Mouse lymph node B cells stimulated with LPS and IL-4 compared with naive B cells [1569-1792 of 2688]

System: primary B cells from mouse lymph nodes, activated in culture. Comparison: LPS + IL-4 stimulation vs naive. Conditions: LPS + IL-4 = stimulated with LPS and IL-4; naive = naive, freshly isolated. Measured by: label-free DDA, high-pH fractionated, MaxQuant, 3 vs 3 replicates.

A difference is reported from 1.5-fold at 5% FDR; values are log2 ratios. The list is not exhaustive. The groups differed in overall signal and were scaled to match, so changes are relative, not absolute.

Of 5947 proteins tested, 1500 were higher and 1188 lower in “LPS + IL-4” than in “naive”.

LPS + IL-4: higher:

| Symbol | Accession | Description | Log2 ratio |
| --- | --- | --- | --- |
| Mrpl58 | Q8R035 | Large ribosomal subunit protein mL62 | +1.5 |
| Nat10 | Q8K224 | RNA cytidine acetyltransferase | +1.5 |
| Parp14 | Q2EMV9 | Protein mono-ADP-ribosyltransferase PARP14 | +1.5 |
| Dhx30 | Q99PU8 | ATP-dependent RNA helicase DHX30 | +1.5 |
| Yars2 | Q8BYL4 | Tyrosine--tRNA ligase, mitochondrial | +1.5 |
| Grap | Q9CX99 | GRB2-related adapter protein | +1.4 |
| Rabepk | Q8VCH5 | Rab9 effector protein with kelch motifs | +1.4 |
| Ccdc6 | D3YZP9 | Coiled-coil domain-containing protein 6 | +1.4 |
| Psmg3 | Q9CZH3 | Proteasome assembly chaperone 3 | +1.4 |
| Ddx10 | Q80Y44 | Probable ATP-dependent RNA helicase DDX10 | +1.4 |
| Rps2 | P25444 | Small ribosomal subunit protein uS5 | +1.4 |
| Npm1 | Q61937 | Nucleophosmin | +1.4 |
| Eif3h | Q91WK2 | Eukaryotic translation initiation factor 3 subunit H | +1.4 |
| Utp15 | Q8C7V3 | U3 small nucleolar RNA-associated protein 15 homolog | +1.4 |
| Tcf12 | Q61286 | Transcription factor 12 | +1.4 |
| Llph | Q9D945 | Protein LLP homolog | +1.4 |
| Plbd2 | Q3TCN2 | Putative phospholipase B-like 2 | +1.4 |
| Mad2l1 | Q9Z1B5 | Mitotic spindle assembly checkpoint protein MAD2A | +1.4 |
| Naa15 | Q80UM3 | N-alpha-acetyltransferase 15, NatA auxiliary subunit | +1.4 |
| Arl6ip1 | Q9JKW0 | ADP-ribosylation factor-like protein 6-interacting protein 1 | +1.4 |
| Hectd1 | Q69ZR2 | E3 ubiquitin-protein ligase HECTD1 | +1.4 |
| Lpp | Q8BFW7 | Lipoma-preferred partner homolog | +1.4 |
| Urb2 | E9Q7L1 | URB2 ribosome biogenesis 2 homolog (S. cerevisiae) | +1.4 |
| Wdr46 | Q9Z0H1 | WD repeat-containing protein 46 | +1.4 |
| Pop1 | Q9D4G5 | Processing of precursor 1, ribonuclease P/MRP family, (S. cerevisiae) | +1.4 |
| Slc38a10 | Q5I012 | Solute carrier family 38 member 10 | +1.4 |
| Naca | P70670 | Nascent polypeptide-associated complex subunit alpha, muscle-specific form | +1.4 |
| Pa2g4 | P50580 | Proliferation-associated protein 2G4 | +1.4 |
| Pwp1 | Q99LL5 | Periodic tryptophan protein 1 homolog | +1.4 |
| Umps | P13439 | Uridine 5'-monophosphate synthase | +1.4 |
| Sp140 | Q6NSQ5 | Sp140 nuclear body protein | +1.4 |
| Naa40 | Q8VE10 | N-alpha-acetyltransferase 40 | +1.4 |
| Snd1 | Q78PY7 | Staphylococcal nuclease domain-containing protein 1 | +1.4 |
| Rpusd4 | Q9CWX4 | Pseudouridylate synthase RPUSD4, mitochondrial | +1.4 |
| Pnisr | A2AJT4 | Arginine/serine-rich protein PNISR | +1.4 |
| Marcksl1 | P28667 | MARCKS-related protein | +1.4 |
| Rpl21 | O09167 | Large ribosomal subunit protein eL21 | +1.4 |
| Gcc2 | Q8CHG3 | GRIP and coiled-coil domain-containing protein 2 | +1.4 |
| Rps26 | P62855 | Small ribosomal subunit protein eS26 | +1.4 |
| Rabggta | Q9JHK4 | Geranylgeranyl transferase type-2 subunit alpha | +1.4 |
| Timm23 | Q9WTQ8 | Mitochondrial import inner membrane translocase subunit Tim23 | +1.4 |
| Cog5 | Q8C0L8 | Conserved oligomeric Golgi complex subunit 5 | +1.4 |
| Tor1b | Q9ER41 | Torsin-1B | +1.4 |
| Cdc27 | A2A6Q5 | Cell division cycle protein 27 homolog | +1.4 |
| Trex1 | Q91XB0 | Three-prime repair exonuclease 1 | +1.4 |
| Sphk2 | Q9JIA7 | Sphingosine kinase 2 | +1.4 |
| Dnajc7 | Q9QYI3 | DnaJ homolog subfamily C member 7 | +1.4 |
| Ppp2r1b | Q7TNP2 | Serine/threonine-protein phosphatase 2A 65 kDa regulatory subunit A beta isoform | +1.4 |
| Ero1a | Q8R180 | ERO1-like protein alpha | +1.4 |
| Dhodh | O35435 | Dihydroorotate dehydrogenase (quinone), mitochondrial | +1.4 |
| Rpl9 | P51410 | Large ribosomal subunit protein uL6 | +1.4 |
| Rpl13 | P47963 | Large ribosomal subunit protein eL13 | +1.4 |
| Mrps9 | Q9D7N3 | Small ribosomal subunit protein uS9m | +1.4 |
| Pdap1 | Q3UHX2 | 28 kDa heat- and acid-stable phosphoprotein | +1.4 |
| Dph6 | Q9CQ28 | Diphthine--ammonia ligase | +1.4 |
| Gbp2 | Q9Z0E6 | Guanylate-binding protein 2 | +1.4 |
| Rsl1d1 | Q8BVY0 | Ribosomal L1 domain-containing protein 1 | +1.4 |
| Ube2o | Q6ZPJ3 | (E3-independent) E2 ubiquitin-conjugating enzyme UBE2O | +1.4 |
| Rpl8 | P62918 | Large ribosomal subunit protein uL2 | +1.4 |
| Alcam | Q61490 | CD166 antigen | +1.4 |
| Gpcpd1 | Q8C0L9 | Glycerophosphocholine phosphodiesterase GPCPD1 | +1.4 |
| Fkbp8 | O35465 | Peptidyl-prolyl cis-trans isomerase FKBP8 | +1.4 |
| Eif3j1/Eif3j2 | Q3UGC7 | Eukaryotic translation initiation factor 3 subunit J-A | +1.4 |
| Tm9sf4 | Q8BH24 | Transmembrane 9 superfamily member 4 | +1.4 |
| Smyd5 | Q3TYX3 | Protein-lysine N-trimethyltransferase SMYD5 | +1.4 |
| Znf622 | Q91VY9 | Cytoplasmic 60S subunit biogenesis factor ZNF622 | +1.4 |
| Eif4a1 | P60843 | Eukaryotic initiation factor 4A-I | +1.4 |
| Ccnh | Q61458 | Cyclin-H | +1.4 |
| Eif3m | Q99JX4 | Eukaryotic translation initiation factor 3 subunit M | +1.4 |
| Cers2 | Q924Z4 | Ceramide synthase 2 | +1.4 |
| Orc3 | Q9JK30 | Origin recognition complex subunit 3 | +1.4 |
| Nisch | Q80TM9 | Nischarin | +1.4 |
| Scrib | Q80U72 | Protein scribble homolog | +1.4 |
| Med8 | Q9D7W5 | Mediator of RNA polymerase II transcription subunit 8 | +1.4 |
| Retreg1 | Q8VE91 | Reticulophagy regulator 1 | +1.4 |
| Mrpl21 | Q9D1N9 | Large ribosomal subunit protein bL21m | +1.4 |
| C1qbp | O35658 | Complement component 1 Q subcomponent-binding protein, mitochondrial | +1.4 |
| Ptcd3 | Q14C51 | Small ribosomal subunit protein mS39 | +1.4 |
| Metap1 | Q8BP48 | Methionine aminopeptidase 1 | +1.4 |
| Sptlc1 | O35704 | Serine palmitoyltransferase 1 | +1.4 |
| Adss2 | P46664 | Adenylosuccinate synthetase isozyme 2 | +1.4 |
| Erap1 | Q9EQH2 | Endoplasmic reticulum aminopeptidase 1 | +1.4 |
| Nasp | Q99MD9 | Nuclear autoantigenic sperm protein | +1.4 |
| Adar | Q99MU3 | Double-stranded RNA-specific adenosine deaminase | +1.4 |
| Eif2b2 | Q99LD9 | Translation initiation factor eIF2B subunit beta | +1.4 |
| Memo1 | Q91VH6 | Protein MEMO1 | +1.4 |
| Grsf1 | Q8C5Q4 | G-rich sequence factor 1 | +1.3 |
| Fto | Q8BGW1 | Alpha-ketoglutarate-dependent dioxygenase FTO | +1.3 |
| Dnmt1 | P13864 | DNA (cytosine-5)-methyltransferase 1 | +1.3 |
| Mettl1 | Q9Z120 | tRNA (guanine-N(7)-)-methyltransferase | +1.3 |
| Aatf | Q9JKX4 | Protein AATF | +1.3 |
| Ncln | Q8VCM8 | BOS complex subunit NCLN | +1.3 |
| Mrps25 | Q9D125 | Small ribosomal subunit protein mS25 | +1.3 |
| Nop16 | Q9CPT5 | Nucleolar protein 16 | +1.3 |
| Eif2b3 | B1AUN2 | Translation initiation factor eIF2B subunit gamma | +1.3 |
| Rps23 | P62267 | Small ribosomal subunit protein uS12 | +1.3 |
| Prex1 | Q69ZK0 | Phosphatidylinositol 3,4,5-trisphosphate-dependent Rac exchanger 1 protein | +1.3 |
| Dennd4a | E9Q8V6 | DENN domain containing 4A | +1.3 |
| Pcyt2 | Q922E4 | Ethanolamine-phosphate cytidylyltransferase | +1.3 |
| Rpl15 | Q9CZM2 | Large ribosomal subunit protein eL15 | +1.3 |
| Ntmt1 | Q8R2U4 | N-terminal Xaa-Pro-Lys N-methyltransferase 1 | +1.3 |
| Ddx3y | Q62095 | ATP-dependent RNA helicase DDX3Y | +1.3 |
| Gosr1 | O88630 | Golgi SNAP receptor complex member 1 | +1.3 |
| Slc30a5 | Q8R4H9 | Proton-coupled zinc antiporter SLC30A5 | +1.3 |
| Elac2 | Q80Y81 | Zinc phosphodiesterase ELAC protein 2 | +1.3 |
| Nme2 | Q01768 | Nucleoside diphosphate kinase B | +1.3 |
| Usp19 | Q3UJD6 | Ubiquitin carboxyl-terminal hydrolase 19 | +1.3 |
| Fam98a | Q3TJZ6 | Protein FAM98A | +1.3 |
| Nemf | Q8CCP0 | Ribosome quality control complex subunit NEMF | +1.3 |
| Fubp3 | A2AJ72 | Far upstream element (FUSE) binding protein 3 | +1.3 |
| Rps19 | Q9CZX8 | Small ribosomal subunit protein eS19 | +1.3 |
| Dnajb6 | O54946 | DnaJ homolog subfamily B member 6 | +1.3 |

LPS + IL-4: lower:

| Gene | Accession | Protein | Log2 ratio |
| --- | --- | --- | --- |
| Lcp1 | Q61233 | Plastin-2 | -1.0 |
| Lta4h | P24527 | Leukotriene A-4 hydrolase | -1.0 |
| Map4k2 | Q61161 | Mitogen-activated protein kinase kinase kinase kinase 2 | -1.0 |
| Nutf2 | P61971 | Nuclear transport factor 2 | -1.0 |
| Ralgps2 | Q9ERD6 | Ras-specific guanine nucleotide-releasing factor RalGPS2 | -1.0 |
| Abhd12 | Q99LR1 | Lysophosphatidylserine lipase ABHD12 | -1.0 |
| Frg1 | P97376 | Protein FRG1 | -1.0 |
| Kmo | Q91WN4 | Kynurenine 3-monooxygenase | -1.0 |
| Rheb | Q921J2 | GTP-binding protein Rheb | -1.0 |
| Vps35l | Q8BWQ6 | VPS35 endosomal protein-sorting factor-like | -1.0 |
| Lbr | Q3U9G9 | Delta(14)-sterol reductase LBR | -1.0 |
| Terf2ip | Q91VL8 | Telomeric repeat-binding factor 2-interacting protein 1 | -1.0 |
| Gtf3c4 | Q8BMQ2 | General transcription factor 3C polypeptide 4 | -1.0 |
| Rnpc3 | Q3UZ01 | RNA-binding region-containing protein 3 | -1.0 |
| Abhd17b | Q7M759 | Alpha/beta hydrolase domain-containing protein 17B | -1.0 |
| Tmod3 | Q9JHJ0 | Tropomodulin-3 | -1.0 |
| Esyt2 | Q3TZZ7 | Extended synaptotagmin-2 | -1.0 |
| Wdr45 | Q91VM3 | WD repeat domain phosphoinositide-interacting protein 4 | -1.0 |
| Samhd1 | Q60710 | Deoxynucleoside triphosphate triphosphohydrolase SAMHD1 | -1.0 |
| Ets1 | P27577 | Protein C-ets-1 | -1.0 |
| Celf2 | Q9Z0H4 | CUGBP Elav-like family member 2 | -1.0 |
| Klc4 | Q9DBS5 | Kinesin light chain 4 | -1.0 |
| Arhgef6 | Q8K4I3 | Rho guanine nucleotide exchange factor 6 | -1.0 |
| Stk17b | Q8BG48 | Serine/threonine-protein kinase 17B | -1.0 |
| Ctps2 | P70303 | CTP synthase 2 | -1.0 |
| Prkacb | P68181 | cAMP-dependent protein kinase catalytic subunit beta | -1.0 |
| Ivd | Q9JHI5 | Isovaleryl-CoA dehydrogenase, mitochondrial | -1.0 |
| Gnpda2 | Q9CRC9 | Glucosamine-6-phosphate deaminase 2 | -1.0 |
| Acat1 | Q8QZT1 | Acetyl-CoA acetyltransferase, mitochondrial | -1.0 |
| Msn | P26041 | Moesin | -1.0 |
| Ptpn6 | P29351 | Tyrosine-protein phosphatase non-receptor type 6 | -1.0 |
| Abcd1 | P48410 | ATP-binding cassette sub-family D member 1 | -1.0 |
| Synj1 | Q8CHC4 | Synaptojanin-1 | -1.0 |
| Cyrib | Q921M7 | CYFIP-related Rac1 interactor B | -1.0 |
| Mier1 | Q5UAK0 | Mesoderm induction early response protein 1 | -1.0 |
| Sh3bgrl3 | Q91VW3 | SH3 domain-binding glutamic acid-rich-like protein 3 | -1.0 |
| Acot9/Acot10 | Q9R0X4 | Acyl-coenzyme A thioesterase 9, mitochondrial | -1.0 |
| Eci2 | Q9WUR2 | Enoyl-CoA delta isomerase 2 | -1.0 |
| Actb | P60710 | Actin, cytoplasmic 1 | -1.0 |
| Appl1 | Q8K3H0 | DCC-interacting protein 13-alpha | -1.0 |
| Gmpr2 | Q99L27 | GMP reductase 2 | -1.0 |
| Cdk5rap2 | Q8K389 | CDK5 regulatory subunit-associated protein 2 | -1.0 |
| Mlycd | Q99J39 | Malonyl-CoA decarboxylase, mitochondrial | -1.0 |
| Coro1b | Q9WUM3 | Coronin-1B | -1.0 |
| Arhgap27 | A2AB59 | Rho GTPase-activating protein 27 | -1.0 |
| Tmppe | D3Z286 | Transmembrane protein with metallophosphoesterase domain | -1.0 |
| Ggct | Q9D7X8 | Gamma-glutamylcyclotransferase | -1.0 |
| Nipbl | Q6KCD5 | Nipped-B-like protein | -1.0 |
| Rdh14 | Q9ERI6 | Retinol dehydrogenase 14 | -1.0 |
| Zbtb8os | Q505B7 | Protein archease | -1.0 |
| Ntan1 | Q64311 | Protein N-terminal asparagine amidohydrolase | -1.0 |
| Slc28a2 | O88627 | Sodium/nucleoside cotransporter 2 | -1.0 |
| Engase | Q8BX80 | Cytosolic endo-beta-N-acetylglucosaminidase | -1.0 |
| Ptp4a2 | O70274 | Protein tyrosine phosphatase type IVA 2 | -1.0 |
| Ran | P62827 | GTP-binding nuclear protein Ran | -1.0 |
| Commd7 | Q8BG94 | COMM domain-containing protein 7 | -1.0 |
| Mcu | Q3UMR5 | Calcium uniporter protein, mitochondrial | -1.0 |
| Cbx3 | P23198 | Chromobox protein homolog 3 | -1.0 |
| Gimap1 | P70224 | GTPase IMAP family member 1 | -1.0 |
| Snx4 | Q91YJ2 | Sorting nexin-4 | -1.0 |
| Ilkap | Q8R0F6 | Integrin-linked kinase-associated serine/threonine phosphatase 2C | -1.0 |
| Exog | Q8C163 | Nuclease EXOG, mitochondrial | -1.0 |
| Mecp2 | Q9Z2D6 | Methyl-CpG-binding protein 2 | -1.0 |
| Tcirg1 | Q9JHF5 | V-type proton ATPase subunit a | -1.0 |
| Capn2 | O08529 | Calpain-2 catalytic subunit | -1.0 |
| Cap1 | P40124 | Adenylyl cyclase-associated protein 1 | -1.0 |
| Dr1 | Q91WV0 | Protein Dr1 | -1.0 |
| Papss1 | Q60967 | Bifunctional 3'-phosphoadenosine 5'-phosphosulfate synthase 1 | -1.0 |
| Nif3l1 | Q9EQ80 | NIF3-like protein 1 | -1.0 |
| Nagk | Q9QZ08 | N-acetyl-D-glucosamine kinase | -1.0 |
| Znf148 | Q61624 | Zinc finger protein 148 | -1.0 |
| Ctnnbl1 | Q9CWL8 | Beta-catenin-like protein 1 | -0.9 |
| Fmnl1 | Q9JL26 | Formin-like protein 1 | -0.9 |
| Arid1b | E9Q4N7 | AT-rich interactive domain-containing protein 1B | -0.9 |
| Arap1 | Q4LDD4 | Arf-GAP with Rho-GAP domain, ANK repeat and PH domain-containing protein 1 | -0.9 |
| Efr3a | Q8BG67 | Protein EFR3 homolog A | -0.9 |
| Srsf4 | Q8VE97 | Serine/arginine-rich splicing factor 4 | -0.9 |
| Ahcy | P50247 | Adenosylhomocysteinase | -0.9 |
| Pgrmc1 | O55022 | Membrane-associated progesterone receptor component 1 | -0.9 |
| Crkl | P47941 | Crk-like protein | -0.9 |
| Utp23 | Q9CX11 | rRNA-processing protein UTP23 homolog | -0.9 |
| Arpc1b | Q9WV32 | Actin-related protein 2/3 complex subunit 1B | -0.9 |
| Psd4 | Q8BLR5 | PH and SEC7 domain-containing protein 4 | -0.9 |
| Supt4h1b/Supt4h1a | Q9Z199 | Transcription elongation factor SPT4-B | -0.9 |
| Xpnpep3 | B7ZMP1 | Xaa-Pro aminopeptidase 3 | -0.9 |
| Snx6 | Q6P8X1 | Sorting nexin-6 | -0.9 |
| Zfyve26 | Q5DU37 | Zinc finger FYVE domain-containing protein 26 | -0.9 |
| Acox3 | Q9EPL9 | Peroxisomal acyl-coenzyme A oxidase 3 | -0.9 |
| Polb | Q8K409 | DNA polymerase beta | -0.9 |
| Mccc2 | Q3ULD5 | Methylcrotonoyl-CoA carboxylase beta chain, mitochondrial | -0.9 |
| Brd9 | Q3UQU0 | Bromodomain-containing protein 9 | -0.9 |
| Trim33 | Q99PP7 | E3 ubiquitin-protein ligase TRIM33 | -0.9 |
| Oard1 | Q8R5F3 | ADP-ribose glycohydrolase OARD1 | -0.9 |
| Pck2 | Q8BH04 | Phosphoenolpyruvate carboxykinase [GTP], mitochondrial | -0.9 |
| Tsc2 | Q61037 | Tuberin | -0.9 |
| Yy1 | Q00899 | Transcriptional repressor protein YY1 | -0.9 |
| Kat6a | Q8BZ21 | Histone acetyltransferase KAT6A | -0.9 |
| Creb1 | Q01147 | Cyclic AMP-responsive element-binding protein 1 | -0.9 |
| Mtarc2 | Q922Q1 | Mitochondrial amidoxime reducing component 2 | -0.9 |
| Mpg | Q04841 | DNA-3-methyladenine glycosylase | -0.9 |
| Vav2 | Q60992 | Guanine nucleotide exchange factor VAV2 | -0.9 |
| Pnp | P23492 | Purine nucleoside phosphorylase | -0.9 |
| Strn4 | P58404 | Striatin-4 | -0.9 |
| Arhgef1 | Q61210 | Rho guanine nucleotide exchange factor 1 | -0.9 |
| Ighg/Ighg2a | P01864 | Ig gamma-2A chain C region secreted form | -0.9 |
| Sfxn2 | Q925N2 | Sideroflexin-2 | -0.9 |
| Dnm2 | P39054 | Dynamin-2 | -0.9 |
| Cpt2 | P52825 | Carnitine O-palmitoyltransferase 2, mitochondrial | -0.9 |
| Mapk14 | P47811 | Mitogen-activated protein kinase 14 | -0.9 |
| Anxa7 | Q07076 | Annexin A7 | -0.9 |
| Rufy3 | Q9D394 | Protein RUFY3 | -0.9 |
| Adprs | Q8CG72 | ADP-ribosylhydrolase ARH3 | -0.9 |